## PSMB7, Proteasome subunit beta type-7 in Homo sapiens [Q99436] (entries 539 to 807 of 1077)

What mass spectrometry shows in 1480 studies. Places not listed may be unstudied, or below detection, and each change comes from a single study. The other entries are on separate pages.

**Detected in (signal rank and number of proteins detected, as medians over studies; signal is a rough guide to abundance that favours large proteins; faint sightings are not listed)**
  left ventricle — no. 1300 of 5000 (5 studies, 820 to 2700)
  iPSC-derived neural cells — no. 1600 of 8300 (1 study)
  Hs 578T cells — no. 1300 of 5600 (2 studies)
  LNCaP-abl cells — no. 770 of 1900 (1 study)
  HPB-ALL cells — no. 1000 of 3200 (1 study)
  A549-hACE2 cells (Homo sapiens with Severe acute respiratory syndrome coronavirus 2) — no. 1400 of 6700 (1 study)
  monocytes — no. 960 of 3000 (3 studies, 930 to 2100)
  dermal microvascular endothelial cells — no. 1400 of 6700 (2 studies, 1200 to 1700)
  HGEK-16 gingival keratinocytes (Homo sapiens with Aggregatibacter actinomycetemcomitans) — no. 1000 of 3300 (1 study)
  CFPAC-1 cells — no. 830 of 2200 (2 studies, 670 to 990)
  pancreatic ductal adenocarcinoma cells — no. 670 of 1400 (1 study)
  PNT1A cells — no. 1300 of 5300 (1 study)
  pancreatic cancer cell lines — no. 1100 of 3500 (1 study)
  luminal progenitor cells — no. 1400 of 5800 (1 study)
  skull — no. 1200 of 4200 (2 studies, 980 to 1300)
  gingival fibroblasts (Homo sapiens with Human alphaherpesvirus 1) — no. 1300 of 5200 (1 study)
  ALL-SIL cells — no. 1000 of 3300 (1 study)
  low-density neutrophils — no. 1000 of 3200 (1 study)
  internal thoracic artery endothelial cells — no. 980 of 3000 (1 study)
  stem cell-derived islets — no. 1200 of 4700 (1 study)
  bone marrow — no. 1100 of 3800 (2 studies, 730 to 1500)
  intrahepatic cholangiocarcinoma cell lines — no. 930 of 2700 (1 study)
  SKM-1 cells — no. 1400 of 6000 (1 study)
  liver — no. 1200 of 4700 (20 studies, middle half 820 to 1500)
  LOUCY cells — no. 1100 of 3600 (1 study)
  neuroblastoma cells — no. 720 of 1600 (3 studies, 360 to 1700)
  differentiated neural progenitor cells — no. 1400 of 5900 (1 study)
  monocyte-derived mature dendritic cells (Homo sapiens with Human alphaherpesvirus 2) — no. 1100 of 3900 (1 study)
  breast cell lines — no. 880 of 2300 (1 study)
  lens — no. 570 of 980 (1 study)
  RC-K8 cells — no. 1600 of 7800 (1 study)
  thrombus — no. 770 of 1800 (2 studies, 760 to 770)
  bronchoalveolar lavage fluid — no. 780 of 1800 (3 studies, 520 to 1200)
  H4 cells — no. 1300 of 5100 (1 study)
  fibroblastic foci — no. 960 of 2700 (1 study)
  MEL202 R625G-DEG cells — no. 1600 of 7900 (1 study)
  skin — no. 1100 of 3400 (9 studies, middle half 890 to 1400)
  prostate tumor xenograft — no. 720 of 1500 (1 study)
  ovarian carcinoma — no. 1200 of 4400 (1 study)
  cardiac microtissue — no. 1100 of 3300 (1 study)
  retinal pigment epithelium — no. 1600 of 7100 (1 study)
  786-O cells — no. 870 of 2200 (1 study)
  ECRF24 cells — no. 1100 of 3300 (1 study)
  UPMM2 cells — no. 1000 of 3000 (1 study)
  ovary — no. 1100 of 3600 (2 studies, 940 to 1300)
  SK-N-SH cells — no. 1100 of 3300 (1 study)
  TT cells — no. 1700 of 8100 (1 study)
  metastatic pancreatic ductal adenocarcinoma tumor — no. 1600 of 7000 (1 study)
  peripheral blood mononuclear cells — no. 1500 of 6300 (3 studies, 1300 to 2500)
  liver microtissues — no. 690 of 1300 (1 study)
  monocyte-derived mature dendritic cells — no. 1200 of 3900 (1 study)
  endothelial cells — no. 1200 of 4300 (1 study)
  skeletal muscle — no. 830 of 1900 (15 studies, middle half 680 to 1100)
  colorectal tumor — no. 1400 of 5100 (4 studies, 1100 to 2400)
  OPM-2 cells — no. 1700 of 8100 (1 study)
  MEG-01 cells — no. 1600 of 7300 (2 studies, 470 to 2800)
  endometrial stromal cells — no. 680 of 1300 (1 study)
  SUP-T1 cells — no. 1000 of 2700 (2 studies, 840 to 1200)
  HGEK-16 gingival keratinocytes — no. 1100 of 3100 (1 study)
  HGEK-16 gingival keratinocytes (Homo sapiens with Aggregatibacter aphrophilus with Aggregatibacter actinomycetemcomitans) — no. 1100 of 3300 (1 study)
  thoracic aorta — no. 1600 of 6800 (1 study)
  H226 cells — no. 1100 of 3100 (1 study)
  LP-1 cells — no. 1800 of 8100 (1 study)
  CuFi-5 cells — no. 1200 of 3700 (1 study)
  PC-3 and PC-3M cells — no. 1000 of 2600 (1 study)
  OV81.2 cells — no. 1700 of 7200 (1 study)
  22Rv1 cells — no. 1400 of 5100 (9 studies, middle half 800 to 1900)
  teratoma — no. 1100 of 3400 (1 study)
  honeycomb cyst airway — no. 1200 of 3500 (1 study)
  1BR3-hTERT cells — no. 1700 of 7400 (1 study)
  SU.86.86 cells — no. 1800 of 7900 (1 study)
  NALM-6 cells — no. 1800 of 8100 (1 study)
  HSMM-C3 cells — no. 1300 of 4100 (1 study)
  transplanted colon organoids — no. 1400 of 4700 (1 study)
  T cells — no. 1200 of 3700 (7 studies, 290 to 1800)
  colon — no. 1300 of 4300 (6 studies, 710 to 1900)
  iPSC-derived endothelial cells — no. 1600 of 6700 (1 study)
  gastric tumor tissue — no. 770 of 1500 (1 study)
  HBEC3-KT cells — no. 1400 of 4600 (1 study)
  HepAD38 cells — no. 1300 of 4400 (1 study)
  colon mucosa — no. 1200 of 3700 (4 studies, 1100 to 2000)
  colorectal adenoma — no. 1400 of 5200 (2 studies, 900 to 2000)
  diffuse intrinsic pontine glioma cells — no. 1000 of 2600 (1 study)
  frontal cortex — no. 1200 of 3300 (5 studies, 680 to 2200)
  circulating osteoprogenitor cells — no. 1100 of 2900 (1 study)
  cerebellum — no. 1200 of 3700 (3 studies, 1200 to 1800)
  kidney cortex — no. 1400 of 4600 (2 studies, 1200 to 1500)
  exocrine pancreas parenchyma — no. 1000 of 2500 (1 study)
  pancreatic tumor — no. 1800 of 7600 (3 studies, 790 to 2700)
  glioblastoma stem cells — no. 1200 of 3400 (1 study)
  carotid artery — no. 940 of 2200 (1 study)
  granulosa cells — no. 1300 of 4000 (4 studies, 860 to 1800)
  midbrain organoids — no. 1300 of 4400 (2 studies, 990 to 1700)
  P12-ICHIKAWA cells — no. 1200 of 3300 (1 study)
  COR-L24 cells — no. 1900 of 8500 (1 study)
  iPSC-derived podocytes — no. 1200 of 3400 (1 study)
  right atrial appendage — no. 1300 of 3900 (1 study)
  kidney tubulointerstitium — no. 1700 of 6800 (1 study)
  BPH1 cells — no. 820 of 1600 (1 study)
  breast tumor — no. 1400 of 4600 (5 studies, 1200 to 2200)
  HEK293T cells (Homo sapiens with Human immunodeficiency virus 1) — no. 620 of 890 (1 study)
  MNT-1 cells — no. 1600 of 5800 (2 studies, 820 to 2300)
  KARPAS-45 cells — no. 1200 of 3400 (1 study)
  bone marrow stromal stem cells — no. 1300 of 3700 (1 study)
  lung tumor — no. 1400 of 4700 (5 studies, 930 to 2400)
  THP-1 cells (Homo sapiens with Mycobacterium marinum) — no. 1200 of 3100 (1 study)
  HSC-6 cells — no. 1200 of 3200 (1 study)
  SCC-25 cells — no. 1200 of 3300 (1 study)
  KYSE-270 cells — no. 1900 of 8300 (1 study)
  peripheral blood AML blasts — no. 1600 of 5500 (1 study)
  placental villi — no. 1200 of 3200 (1 study)
  SW1990 cells — no. 1800 of 7000 (1 study)
  placenta barrier model — no. 1800 of 7000 (1 study)
  CD8+ CAR-T cells — no. 1700 of 6400 (1 study)
  RPTEC/TERT1 cells — no. 1200 of 3300 (2 studies, 1000 to 1400)
  KM12 cells — no. 1700 of 6700 (1 study)
  cerebral cortex — no. 1600 of 5500 (5 studies, 900 to 2000)
  tear fluid — no. 1200 of 3100 (4 studies, 1100 to 1500)
  KGN cells — no. 1400 of 4100 (3 studies, 940 to 1500)
  osteosarcoma cells — no. 1800 of 7100 (1 study)
  blood neutrophils — no. 1300 of 3800 (9 studies, middle half 720 to 1700)
  glomeruli — no. 1400 of 4000 (2 studies, 1200 to 1600)
  giant cell tumor of bone cells — no. 1800 of 7000 (1 study)
  KBM-7 cells — no. 1900 of 7500 (1 study)
  neural stem cells — no. 2000 of 8400 (2 studies, 570 to 3400)
  ascending colon — no. 1000 of 2300 (1 study)
  platelets — no. 1300 of 3500 (5 studies, 720 to 2600)
  MOLT-16 cells — no. 1300 of 3400 (1 study)
  CD8+ T cells — no. 1100 of 2500 (2 studies, 960 to 1200)
  Flp-In T-REx 293 cells — no. 2000 of 8300 (1 study)
  femoral artery — no. 1300 of 3600 (1 study)
  thyroid gland — no. 1400 of 4100 (2 studies, 1300 to 1500)
  HEL cells — no. 1600 of 5500 (1 study)
  HUVEC-CS cells — no. 1700 of 5900 (1 study)
  BT40 cells — no. 1500 of 4600 (1 study)
  UMRC-2 cells — no. 1100 of 2400 (1 study)
  bone marrow leukemic blasts — no. 1000 of 2200 (1 study)
  patient-derived tumoroids — no. 1800 of 6600 (1 study)
  high-grade glioma — no. 1300 of 3500 (2 studies, 1100 to 1500)
  prostate — no. 1100 of 2500 (3 studies, 1100 to 1400)
  B cells — no. 1200 of 2900 (3 studies, 1000 to 3900)
  kidney organoids — no. 1400 of 3800 (2 studies, 1300 to 1400)
  dental pulp stem cells — no. 1500 of 4400 (1 study)
  bladder cancer cell lines — no. 1600 of 4900 (1 study)
  visceral adipose tissue — no. 1100 of 2300 (3 studies, 650 to 1400)
  dermal interstitial fluid — no. 810 of 1300 (1 study)
  hepatocyte-like cells — no. 1300 of 3300 (1 study)
  olfactory neuroepithelial cells — no. 1200 of 2900 (1 study)
  brain — no. 1600 of 4900 (4 studies, 430 to 3000)
  esophageal epithelium — no. 1100 of 2500 (1 study)
  sputum — no. 1100 of 2200 (2 studies, 1000 to 1100)
  intervertebral disc (Homo sapiens with Mycobacterium tuberculosis) — no. 850 of 1400 (1 study)
  placenta — no. 920 of 1600 (3 studies, 450 to 930)
  MO3.13 cells — no. 990 of 1800 (4 studies, 660 to 1600)
  uterine fluid — no. 1100 of 2400 (1 study)
  pleura — no. 1700 of 5500 (1 study)
  SGBS preadipocytes — no. 1200 of 2600 (1 study)
  PEER cells — no. 1400 of 3400 (1 study)
  UPMM3 cells — no. 1300 of 3200 (1 study)
  temporal artery — no. 1500 of 4200 (1 study)
  peripheral blood leukemia cells — no. 1800 of 5600 (3 studies, 1400 to 2200)
  MCF7-TR cells — no. 1300 of 3100 (1 study)
  intermediate monocytes — no. 1500 of 4100 (1 study)
  lung adenocarcinoma cells — no. 2000 of 7100 (2 studies, 1300 to 2700)
  sonicate fluid — no. 1000 of 1900 (2 studies, 520 to 1600)
  thymus — no. 1300 of 3100 (1 study)
  prefrontal cortex — no. 980 of 1600 (3 studies, 740 to 2800)
  92-1 cells — no. 1300 of 2900 (1 study)
  blood platelets — no. 1200 of 2600 (2 studies, 720 to 1700)
  iPSC-derived neuronal cells — no. 2100 of 7600 (1 study)
  UM-UC-3 cells — no. 1600 of 4100 (2 studies, 990 to 2200)
  muscle-tendon tissue — no. 1300 of 3000 (1 study)
  adrenal gland — no. 1900 of 6300 (3 studies, 1700 to 2800)
  CD34+ hematopoietic stem/progenitor cells — no. 2100 of 7000 (1 study)
  tubulointerstitium — no. 880 of 1300 (1 study)
  lymphoblastoid cells — no. 1500 of 3600 (2 studies, 1100 to 1800)
  HepaRG cells — no. 1200 of 2200 (3 studies, 850 to 1200)
  middle temporal gyrus — no. 1400 of 3200 (1 study)
  jejunal mucosa — no. 2000 of 6400 (1 study)
  activated CD4+ T cells — no. 1500 of 3400 (1 study)
  SeAx cells — no. 1500 of 3500 (1 study)
  oral squamous cell carcinoma tissue — no. 1000 of 1700 (1 study)
  surgical drain fluid — no. 1000 of 1700 (1 study)
  prostate tumor orthograft (Homo sapiens with Mus musculus) — no. 1400 of 3000 (1 study)
  mitral valve — no. 1400 of 3000 (1 study)
  hippocampus — no. 1700 of 4100 (2 studies, 1200 to 2100)
  naive B cells — no. 1500 of 3300 (2 studies, 1000 to 1900)
  osteoblasts — no. 2200 of 7100 (1 study)
  occipital artery — no. 1700 of 4200 (1 study)
  NCH82 cells — no. 1300 of 2600 (1 study)
  kidney — no. 1500 of 3200 (7 studies, 430 to 2500)
  PL45 cells — no. 1300 of 2500 (1 study)
  pancreatic ductal adenocarcinoma xenograft (Homo sapiens with Mus musculus) — no. 1400 of 2800 (1 study)
  Burkitt lymphoma tumor — no. 1800 of 4900 (1 study)
  sensorimotor cortex — no. 1500 of 3200 (1 study)
  Tig120 fibroblasts — no. 1600 of 3500 (1 study)
  HMC3 cells — no. 2400 of 8100 (2 studies, 1800 to 3000)
  PSN1 cells — no. 2500 of 8900 (1 study)
  endometrium — no. 1700 of 4000 (1 study)
  iPSC-derived neural stem cells (Homo sapiens with Dengue virus) — no. 1000 of 1500 (1 study)
  CCRF-CEM cells — no. 1600 of 3600 (1 study)
  VL-17A cells — no. 2100 of 6100 (1 study)
  urine — no. 1300 of 2300 (2 studies, 1100 to 1500)
  substantia nigra — no. 1900 of 5000 (2 studies, 1400 to 2400)
  skeletal muscle myotubes — no. 1600 of 3400 (2 studies, 1400 to 1800)
  umbilical cord blood — no. 1300 of 2200 (1 study)
  peripheral blood leukocytes — no. 1700 of 4100 (1 study)
  TIG-3 cells — no. 2200 of 6700 (1 study)
  jejunal enterocytes — no. 2200 of 6200 (1 study)
  metastatic tumor — no. 1300 of 2100 (1 study)
  RH36 cells — no. 1800 of 4300 (1 study)
  meninges — no. 1500 of 2800 (2 studies, 1300 to 1600)
  brainstem — no. 1700 of 4000 (1 study)
  pelvis bone marrow — no. 2100 of 5500 (1 study)
  glioma stem cells — no. 2400 of 7000 (3 studies, 380 to 3100)
  skull bone marrow — no. 1900 of 4300 (1 study)
  iris — no. 1500 of 2800 (1 study)
  MCF7 and T47D cells — no. 2500 of 7400 (1 study)
  urinary bladder — no. 1900 of 4600 (1 study)
  temporal cortex — no. 2000 of 4800 (2 studies)
  CD8+ T cell clones — no. 1500 of 2800 (1 study)
  air-liquid interface bronchial epithelial cultures (Homo sapiens with Rhinovirus C) — no. 1300 of 1900 (1 study)
  Panc 10.05 cells — no. 2200 of 5500 (1 study)
  ML-2 cells — no. 2200 of 5800 (1 study)
  motor cortex — no. 1600 of 3000 (1 study)
  olfactory bulb — no. 1600 of 3000 (2 studies, 1500 to 1800)
  white matter — no. 1600 of 3100 (4 studies, 620 to 4400)
  glioblastoma tumor — no. 1700 of 3100 (1 study)
  tonsil — no. 2100 of 5000 (1 study)
  Patu-T cells — no. 1600 of 2800 (1 study)
  glioblastoma primary cells — no. 1700 of 3200 (1 study)
  oocytes — no. 1300 of 1900 (1 study)
  fibroblasts (Homo sapiens with Human betaherpesvirus 5) — no. 2500 of 6900 (1 study)
  NCI-H1650 cells — no. 1800 of 3300 (1 study)
  cortical neurons — no. 1400 of 2200 (1 study)
  melanoma tumor — no. 1600 of 2700 (1 study)
  NCI-H660 cells — no. 3000 of 9500 (1 study)
  OCI-Ly1 cells — no. 2800 of 7900 (1 study)
  meibomian gland carcinoma cells — no. 1900 of 3800 (1 study)
  HEK293A cells — no. 2100 of 4400 (1 study)
  chronic lymphocytic leukemia cells — no. 1900 of 3800 (3 studies, 1500 to 2000)
  proximal tubular epithelial cells — no. 2500 of 6400 (1 study)
  TEX cells — no. 2600 of 6800 (1 study)
  EGI-1 cells — no. 2400 of 5800 (1 study)
  macrophages — no. 2000 of 3900 (1 study)
  skin tumor — no. 2600 of 6500 (1 study)
  ovarian clear cell carcinoma cells — no. 2500 of 6100 (1 study)
  premotor cortex — no. 2000 of 3700 (1 study)
  cultured breast cell line — no. 2800 of 6900 (1 study)
  SW480 and SW620 cells — no. 2000 of 3700 (1 study)
  olfactory mucosa — no. 2100 of 3300 (1 study)
  AML blasts — no. 2700 of 5800 (2 studies, 1300 to 4100)
  vertebra bone marrow — no. 2600 of 5400 (1 study)
  CHME3 cells — no. 2400 of 3800 (1 study)
  intracellular in epithelial cells (Pseudomonas aeruginosa with Homo sapiens) — no. 2500 of 4200 (1 study)
  ileum — no. 2300 of 3500 (1 study)
  urothelial tumor cells — no. 2400 of 3700 (1 study)
  induced regulatory T cells — no. 2300 of 3500 (1 study)
  urothelial tumoroids — no. 2500 of 3800 (1 study)
  iPSC-derived cardioids — no. 2700 of 4600 (1 study)
  451Lu cells — no. 2600 of 4000 (1 study)
  MDA-MB-231-LM2 cells — no. 3100 of 5600 (1 study)
  K029A cells — no. 3400 of 6600 (1 study)
  oral squamous cell carcinoma — no. 2800 of 4600 (1 study)
  HCCLM3 cells — no. 3300 of 5800 (1 study)
  memory T cells — no. 3500 of 5500 (1 study)
  CD4+CCR6- T cells — no. 3400 of 5000 (1 study)
  OV231 cells — no. 4100 of 7200 (1 study)
  naive T cells — no. 3700 of 5400 (1 study)